## Akkermansia muciniphila Amuc_1902 (NIF system FeS cluster assembly NifU N-terminal domain-containing protein)

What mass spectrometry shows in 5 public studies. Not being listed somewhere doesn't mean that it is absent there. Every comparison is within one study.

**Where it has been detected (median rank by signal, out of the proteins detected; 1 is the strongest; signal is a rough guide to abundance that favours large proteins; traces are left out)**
• cultured cells — rank 55 of 710 (3 studies, 10 to 100)
• feces (Mus musculus with Bacteroides caecimuris with Akkermansia muciniphila) — rank 580 of 3900 (1 study)

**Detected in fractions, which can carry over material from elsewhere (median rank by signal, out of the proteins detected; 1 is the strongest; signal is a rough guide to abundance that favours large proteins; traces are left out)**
• cultured cells, EV-free supernatant — rank 38 of 1000 (1 study)

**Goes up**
• feces of gnotobiotic mice colonized with Bacteroides caecimuris | added Akkermansia muciniphila vs Bacteroides caecimuris alone, in control mice | quantified only in wild type, +Akkermansia (n=6)

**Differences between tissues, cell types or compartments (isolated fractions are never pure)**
• secreted fractions of Akkermansia muciniphila culture medium | extracellular vesicles vs EV-free supernatant | 67x lower (n=3)